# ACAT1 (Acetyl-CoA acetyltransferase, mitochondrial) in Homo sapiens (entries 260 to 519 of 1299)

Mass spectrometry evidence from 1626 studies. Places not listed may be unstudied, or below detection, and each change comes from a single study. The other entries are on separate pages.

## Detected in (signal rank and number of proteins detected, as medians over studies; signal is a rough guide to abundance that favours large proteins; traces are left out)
- THP-1 macrophages (Homo sapiens with Vaccinia virus); no. 440 of 7200 (1 study)
- JHOC-5 cells; no. 430 of 6900 (2 studies, 410 to 450)
- Huh7 cells (Homo sapiens with MERS coronavirus); no. 430 of 6900 (1 study)
- occipital cortex; no. 320 of 3800 (1 study)
- MKN45 cells; no. 260 of 2400 (1 study)
- MV4-11 cells; no. 420 of 6300 (6 studies, 160 to 780)
- HEK293T cells; no. 370 of 4900 (49 studies, middle half 270 to 480)
- iPSC-derived astrocytes; no. 430 of 6800 (4 studies, 120 to 800)
- SK-BR-3 cells; no. 390 of 5600 (3 studies, 240 to 610)
- UPMM2 cells; no. 290 of 3000 (1 study)
- Huh7 cells (Homo sapiens with SARS coronavirus); no. 420 of 6500 (1 study)
- MEL202 R625G-DEG cells; no. 470 of 7900 (1 study)
- 22Rv1 cells; no. 380 of 5100 (9 studies, middle half 290 to 420)
- SK-MEL-239 cells; no. 360 of 4700 (1 study)
- NB4 cells; no. 370 of 4900 (2 studies, 280 to 460)
- differentiated neurons; no. 300 of 3200 (1 study)
- HMC3 cells; no. 480 of 8100 (2 studies, 370 to 580)
- iPSC-derived microglia; no. 370 of 4800 (4 studies, 220 to 600)
- H441 cells; no. 470 of 7600 (3 studies, 260 to 570)
- MCF10A cells; no. 320 of 3400 (11 studies, middle half 220 to 450)
- frontal cortex; no. 320 of 3500 (6 studies, 180 to 420)
- AML cells; no. 420 of 5800 (4 studies, 140 to 500)
- SIG-M5 cells; no. 420 of 5800 (1 study)
- pelvis bone marrow; no. 400 of 5500 (1 study)
- SUM159PT cells; no. 410 of 5600 (6 studies, 220 to 1400)
- Patu-T cells; no. 290 of 2800 (1 study)
- Purkinje cells; no. 320 of 3400 (1 study)
- LS180 cells; no. 580 of 11000 (1 study)
- pelvis; no. 410 of 5400 (1 study)
- brown adipocytes; no. 310 of 3100 (1 study)
- induced neurons; no. 430 of 5900 (5 studies, 99 to 1100)
- coronary artery endothelial cells; no. 350 of 3900 (4 studies, 250 to 400)
- mobilized peripheral blood CD34+ cells; no. 510 of 8300 (1 study)
- myospheres; no. 280 of 2500 (1 study)
- hepatic stellate cells; no. 450 of 6400 (1 study)
- tumor-associated macrophages; no. 390 of 4700 (2 studies, 220 to 560)
- SK-N-SH cells (Homo sapiens with Japanese encephalitis virus); no. 320 of 3200 (1 study)
- HEK293 cells; no. 410 of 5300 (54 studies, middle half 310 to 520)
- B-ALL cells; no. 240 of 1800 (1 study)
- neuroblastoma cells; no. 350 of 3800 (1 study)
- kidney endothelial cells; no. 530 of 8500 (1 study)
- BT-20 cells; no. 440 of 6000 (2 studies, 410 to 480)
- VL-17A cells; no. 450 of 6100 (1 study)
- SaOS-2 cells; no. 480 of 7000 (1 study)
- K562 cells; no. 440 of 5900 (24 studies, middle half 340 to 610)
- cardiac organoids; no. 420 of 5200 (2 studies, 230 to 600)
- PC-3 cells; no. 420 of 5200 (9 studies, middle half 380 to 540)
- KURAMOCHI cells; no. 410 of 5100 (1 study)
- SW1710 cells; no. 290 of 2500 (1 study)
- A673 cells; no. 450 of 5900 (2 studies, 240 to 650)
- internal thoracic artery endothelial cells; no. 320 of 3000 (1 study)
- parietal cortex; no. 360 of 3700 (1 study)
- prostate; no. 300 of 2500 (4 studies, 250 to 320)
- Expi293F cells; no. 340 of 3400 (1 study)
- memory T cells; no. 440 of 5500 (1 study)
- mitral valve; no. 320 of 3000 (1 study)
- type 2 skeletal muscle fibers; no. 260 of 1900 (1 study)
- pancreatic cancer cell lines; no. 350 of 3500 (1 study)
- QBI-293 cells; no. 500 of 7000 (1 study)
- lung endothelial cells; no. 550 of 8500 (1 study)
- nucleus pulposus; no. 170 of 830 (1 study)
- anterior lens capsule; no. 440 of 5500 (1 study)
- glioblastoma; no. 350 of 3400 (8 studies, middle half 300 to 460)
- glomeruli; no. 370 of 3800 (2 studies, 190 to 560)
- prostate tumor xenograft; no. 230 of 1500 (1 study)
- A2780 cells; no. 470 of 6100 (4 studies, 240 to 820)
- MD55A3 cells; no. 530 of 7700 (1 study)
- metastatic tumor; no. 280 of 2100 (1 study)
- SK-N-SH cells (Homo sapiens with West Nile virus); no. 350 of 3200 (1 study)
- Hs 766T cells; no. 300 of 2400 (2 studies, 260 to 330)
- RKO cells; no. 440 of 5200 (9 studies, middle half 400 to 450)
- SF188 cells; no. 320 of 2800 (1 study)
- LX-2 cells; no. 530 of 7300 (2 studies, 360 to 700)
- SK-MEL-2 cells; no. 500 of 6600 (1 study)
- craniopharyngioma; no. 370 of 3600 (1 study)
- retina; no. 400 of 4100 (2 studies, 320 to 470)
- CHME3 cells; no. 380 of 3800 (1 study)
- microglia; no. 530 of 7200 (1 study)
- HUVEC; no. 480 of 6000 (7 studies, 220 to 870)
- jejunum; no. 80 of 160 (1 study)
- monocytes (Homo sapiens with Zika virus); no. 330 of 2800 (1 study)
- U251 cells; no. 460 of 5400 (3 studies, 300 to 460)
- HFFF-TERT fibroblasts (Homo sapiens with Human betaherpesvirus 5); no. 520 of 7000 (2 studies, 350 to 700)
- HMy2.C1R cells; no. 550 of 7700 (1 study)
- iPSC-derived neural cells; no. 570 of 8300 (1 study)
- aortic endothelial cells; no. 490 of 6100 (2 studies, 350 to 640)
- prostate cancer organoids; no. 530 of 7100 (1 study)
- iPSC-derived endothelial cells; no. 520 of 6700 (1 study)
- A549 cells (Homo sapiens with Influenza A virus); no. 530 of 7100 (4 studies, 360 to 790)
- synovial membrane; no. 530 of 7000 (1 study)
- OMM2.3 cells; no. 360 of 3300 (1 study)
- LGG275 astrocytoma cells; no. 460 of 5300 (1 study)
- transplanted colon organoids; no. 440 of 4700 (1 study)
- skull bone marrow; no. 420 of 4300 (1 study)
- HCT-15 cells; no. 490 of 5900 (2 studies, 300 to 680)
- HEL cells; no. 480 of 5500 (1 study)
- A1847 cells; no. 420 of 4400 (1 study)
- SW480 cells; no. 520 of 6500 (9 studies, middle half 360 to 690)
- SH-SY5Y cells; no. 540 of 7100 (15 studies, middle half 420 to 680)
- cardiac endothelial cells; no. 590 of 8400 (1 study)
- HCC1937 cells; no. 410 of 4100 (1 study)
- SiHa cells (Homo sapiens with Human papillomavirus type 16); no. 400 of 3900 (1 study)
- lung microvascular endothelial cells; no. 440 of 4600 (1 study)
- THP-1 cells; no. 430 of 4400 (20 studies, middle half 320 to 520)
- A549 cells (Homo sapiens with Human adenovirus C serotype 5); no. 480 of 5600 (1 study)
- THP-1 cells (Homo sapiens with Mycobacterium marinum); no. 360 of 3100 (1 study)
- colon submucosa/wall; no. 360 of 3000 (1 study)
- pancreatic stellate cells; no. 340 of 2600 (2 studies, 330 to 340)
- SCC13 cells; no. 430 of 4400 (1 study)
- N/TERT keratinocytes; no. 450 of 4700 (1 study)
- cortical plate; no. 340 of 2600 (1 study)
- endometrial stromal cells; no. 240 of 1300 (1 study)
- RD cells; no. 580 of 7700 (2 studies, 260 to 900)
- Ewing sarcoma cells; no. 560 of 7300 (1 study)
- NALM-6 cells; no. 600 of 8100 (1 study)
- Merkel cell carcinoma xenograft tumor (Homo sapiens with Mus musculus); no. 680 of 11000 (1 study)
- SK-MEL-28 cells; no. 560 of 7000 (2 studies, 350 to 760)
- SK-MEL-147 cells; no. 590 of 8000 (1 study)
- cancer-associated fibroblasts; no. 550 of 6700 (2 studies, 280 to 820)
- fibroblasts (Homo sapiens with human cytomegalovirus); no. 540 of 6600 (1 study)
- thyroid; no. 300 of 1900 (3 studies, 280 to 760)
- SK-OV-3 cells; no. 390 of 3400 (6 studies, 190 to 620)
- MDA-MB-231 cells; no. 430 of 4100 (40 studies, middle half 320 to 560)
- CD4+ T cells; no. 490 of 5200 (4 studies, 450 to 530)
- PL-21 cells; no. 510 of 5700 (1 study)
- thrombus; no. 330 of 2300 (1 study)
- jejunal enteroids; no. 560 of 6700 (1 study)
- CD34+ bone marrow cells; no. 440 of 4100 (1 study)
- T-ALL cells; no. 470 of 4800 (2 studies, 340 to 610)
- brain endothelial cells; no. 630 of 8500 (1 study)
- monocytes; no. 370 of 2900 (4 studies, 200 to 510)
- Calu-3 cells (Homo sapiens with Severe acute respiratory syndrome coronavirus 2); no. 590 of 7400 (4 studies, 260 to 910)
- KYSE-270 cells; no. 620 of 8300 (1 study)
- Huh7 cells; no. 570 of 6900 (13 studies, middle half 370 to 850)
- bone marrow; no. 430 of 3800 (2 studies, 370 to 480)
- EA.hy926 cells; no. 610 of 7900 (2 studies, 560 to 670)
- naive T cells; no. 510 of 5400 (1 study)
- KM12 cells; no. 510 of 5500 (2 studies, 400 to 620)
- THP-1 macrophages; no. 440 of 4000 (10 studies, middle half 360 to 520)
- DLD-1 cells; no. 430 of 3800 (9 studies, middle half 320 to 530)
- DU145 cells; no. 550 of 6200 (2 studies, 460 to 640)
- iPSC-derived dopaminergic neurons; no. 650 of 8800 (1 study)
- carotid artery; no. 320 of 2200 (1 study)
- colorectal cancer organoids; no. 470 of 4600 (4 studies, 150 to 800)
- AsPC-1 cells; no. 440 of 4000 (3 studies, 410 to 620)
- PANC-1 and stellate cell co-culture; no. 330 of 2200 (1 study)
- glioma stem cells; no. 590 of 7000 (3 studies, 580 to 1000)
- lung alveoli; no. 290 of 1700 (1 study)
- induced regulatory T cells; no. 420 of 3500 (1 study)
- olfactory bulb; no. 390 of 3000 (2 studies, 240 to 550)
- skin mast cells; no. 380 of 2900 (1 study)
- SNU-C5 cells (Homo sapiens with Escherichia coli); no. 680 of 9100 (1 study)
- A549-ACE2 cells (Homo sapiens with Severe acute respiratory syndrome coronavirus 2); no. 540 of 5700 (3 studies, 530 to 1400)
- HCT116 cells; no. 510 of 5100 (34 studies, middle half 300 to 640)
- GSC456 glioblastoma stem cells; no. 600 of 7000 (1 study)
- Huh-7 Lunet cells; no. 370 of 2700 (1 study)
- CD8+ CAR-T cells; no. 580 of 6400 (1 study)
- pheochromocytoma cells; no. 430 of 3600 (1 study)
- hCMEC/D3 cells; no. 530 of 5500 (2 studies, 530 to 540)
- CD8+ T cells; no. 350 of 2400 (4 studies, 220 to 480)
- adipose tissue mast cells; no. 390 of 3000 (1 study)
- A549-ACE2 cells; no. 540 of 5700 (3 studies, 480 to 1300)
- honeycomb cyst airway; no. 430 of 3500 (1 study)
- H460 cells; no. 500 of 4800 (2 studies, 370 to 630)
- dermal fibroblasts; no. 530 of 5300 (10 studies, middle half 420 to 600)
- DKFZ-BT66 cells; no. 550 of 5700 (1 study)
- LS174T cells; no. 500 of 4700 (2 studies, 480 to 520)
- liver sinusoidal endothelial cells; no. 610 of 6800 (1 study)
- stem cell-derived cardiomyocyte aggregates; no. 460 of 4000 (1 study)
- H4 neuroglioma cells; no. 430 of 3500 (1 study)
- blood outgrowth endothelial cells; no. 670 of 8300 (1 study)
- HUVEC-CS cells; no. 570 of 5900 (1 study)
- bone marrow mesenchymal stromal cells; no. 520 of 4800 (2 studies, 510 to 520)
- IGROV1 cells; no. 530 of 5200 (1 study)
- ovarian tumor; no. 640 of 7300 (3 studies, 410 to 830)
- MOLT-4 cells; no. 560 of 5600 (2 studies, 540 to 570)
- liver endothelial cells; no. 680 of 8400 (1 study)
- NCI-H838 cells; no. 420 of 3100 (1 study)
- A549 cells; no. 580 of 6100 (30 studies, middle half 430 to 740)
- glioblastoma stem cells; no. 400 of 2900 (2 studies, 270 to 540)
- MKN cells; no. 350 of 2200 (1 study)
- lung tumor; no. 510 of 4700 (5 studies, 360 to 860)
- gastric tumor tissue immune cells; no. 300 of 1600 (1 study)
- induced hepatocytes; no. 570 of 5900 (1 study)
- H1944 cells; no. 390 of 2700 (1 study)
- HEL92.1.7 cells; no. 570 of 5800 (1 study)
- enteroids; no. 600 of 6300 (1 study)
- MCF7 and T47D cells; no. 650 of 7400 (1 study)
- Tig120 fibroblasts; no. 440 of 3500 (1 study)
- HT-1080 cells; no. 540 of 5000 (5 studies, 260 to 680)
- olfactory neuroepithelial cells; no. 410 of 2900 (1 study)
- luminal progenitor cells; no. 580 of 5800 (1 study)
- lung adenocarcinoma cells; no. 570 of 5600 (3 studies, 290 to 720)
- pancreatic tumor; no. 540 of 5100 (4 studies, 410 to 770)
- H4 cells; no. 550 of 5100 (1 study)
- activated CD4+ T cells; no. 450 of 3400 (1 study)
- lung; no. 440 of 3200 (10 studies, middle half 380 to 550)
- peripheral blood mononuclear cells; no. 600 of 5900 (5 studies, 110 to 740)
- AML blasts; no. 590 of 5800 (2 studies, 320 to 850)
- HEK293T cells (Homo sapiens with Human immunodeficiency virus 2); no. 220 of 810 (1 study)
- gastric tumor stroma; no. 300 of 1500 (1 study)
- vertebra bone marrow; no. 570 of 5400 (1 study)
- HaCaT cells (Homo sapiens with Human alphaherpesvirus 1); no. 600 of 5800 (1 study)
- SNU-C5 cells; no. 700 of 8000 (1 study)
- cholangiocytes; no. 680 of 7500 (1 study)
- cartilage chondrocytes; no. 440 of 3100 (1 study)
- HT-29 cells; no. 670 of 7100 (6 studies, 490 to 1800)
- temporal cortex; no. 550 of 4800 (2 studies, 320 to 780)
- bone marrow mesenchymal stem cells; no. 500 of 4000 (3 studies, 460 to 690)
- nasal epithelium ALI culture (Homo sapiens with Severe acute respiratory syndrome coronavirus 2); no. 520 of 4300 (1 study)
- endothelial colony forming cells; no. 730 of 8300 (1 study)
- endometrium; no. 500 of 4000 (1 study)
- imBMEP-A cells; no. 470 of 3500 (1 study)
- ovarian carcinoma; no. 530 of 4400 (1 study)
- OVCAR-3 cells; no. 680 of 7300 (3 studies, 350 to 1100)
- OV81.2 cells; no. 680 of 7200 (1 study)
- HFFF-TERT fibroblasts (Homo sapiens with human cytomegalovirus); no. 610 of 5800 (1 study)
- iPSC-derived cardiomyocytes; no. 550 of 4600 (8 studies, middle half 280 to 940)
- MUTZ-3 cells; no. 520 of 4200 (1 study)
- A431 cells; no. 630 of 6200 (4 studies, 360 to 810)
- breast; no. 380 of 2300 (6 studies, 160 to 510)
- skin fibroblasts; no. 520 of 4100 (9 studies, middle half 340 to 560)
- IMR-90 cells; no. 700 of 7500 (1 study)
- PL45 cells; no. 400 of 2500 (1 study)
- Caki-1 cells; no. 380 of 2200 (3 studies, 300 to 860)
- A375 cells; no. 610 of 5600 (16 studies, middle half 490 to 880)
- metastatic pancreatic ductal adenocarcinoma tumor; no. 680 of 7000 (1 study)
- neuroepithelial stem cells; no. 460 of 3200 (1 study)
- colorectal tumor; no. 520 of 4000 (5 studies, 480 to 650)
- skull; no. 530 of 4200 (2 studies, 320 to 740)
- H1792 cells; no. 440 of 2900 (1 study)
- choroid plexus organoids; no. 650 of 6300 (1 study)
- HFFF-TERT fibroblasts; no. 680 of 6900 (2 studies, 410 to 940)
- intestinal epithelial cell monolayers; no. 600 of 5500 (1 study)
- lymphoblastoid cells; no. 490 of 3600 (2 studies, 440 to 540)
- T cells; no. 500 of 3700 (7 studies, 200 to 1400)
- amniotic fluid cells; no. 430 of 2700 (1 study)
- colorectal adenoma; no. 590 of 5200 (2 studies, 520 to 660)
- HFF-1 cells; no. 560 of 4700 (4 studies, 400 to 810)
- dermal lymphatic endothelial cells; no. 560 of 4600 (1 study)
- MNT-1 cells; no. 630 of 5800 (2 studies, 500 to 760)
- H1299 cells; no. 710 of 7300 (3 studies, 570 to 860)
- H226 cells; no. 460 of 3100 (1 study)
- rectal cancer; no. 520 of 4000 (1 study)
- white matter; no. 420 of 2600 (5 studies, 280 to 540)
- VM-Cub-1 cells; no. 410 of 2400 (1 study)
- OVCAR-8 cells; no. 650 of 6000 (3 studies, 640 to 1600)
- nasal epithelium ALI culture; no. 550 of 4300 (1 study)
- C-28/I2 cells; no. 520 of 3800 (1 study)
- Jurkat cells; no. 590 of 5000 (20 studies, middle half 480 to 710)
- vestibular schwannoma; no. 190 of 530 (1 study)
- 143B cells; no. 560 of 4500 (1 study)
- T24 cells; no. 550 of 4400 (4 studies, 250 to 1500)
- HFFF-TERT fibroblasts (Homo sapiens with Vaccinia virus); no. 700 of 6900 (2 studies, 420 to 980)
- mammary xenograft tumor (Homo sapiens with Mus musculus); no. 760 of 8100 (1 study)
- iPSC-derived midbrain dopaminergic neurons; no. 700 of 6800 (2 studies, 550 to 840)
- fibroblasts (Homo sapiens with Human betaherpesvirus 5); no. 700 of 6900 (1 study)
- meninges; no. 450 of 2800 (2 studies, 420 to 470)
- HD-MB03 cells; no. 560 of 4300 (2 studies, 360 to 760)
- giant cell tumor of bone cells; no. 710 of 7000 (1 study)